## rpm – Transcription elongation factor IIS/RNA polymerase subunit homolog, Methanococcus maripaludis

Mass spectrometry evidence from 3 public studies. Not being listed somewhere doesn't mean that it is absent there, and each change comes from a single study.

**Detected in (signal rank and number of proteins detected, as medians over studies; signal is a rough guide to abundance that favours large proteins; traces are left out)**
- cultured cells (Methanococcus maripaludis with Desulfovibrio vulgaris)	no. 380 of 3000 (1 study)
- cultured cells	no. 430 of 730 (3 studies, 240 to 480)

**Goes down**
- HR2 coculture sample 300 vs ancestral coculture — syntrophic coculture of Methanococcus maripaludis and Desulfovibrio vulgaris — 75-fold (n=5)
- HR2 coculture sample 1000 vs ancestral coculture — syntrophic coculture of Methanococcus maripaludis and Desulfovibrio vulgaris — 14-fold (n=5)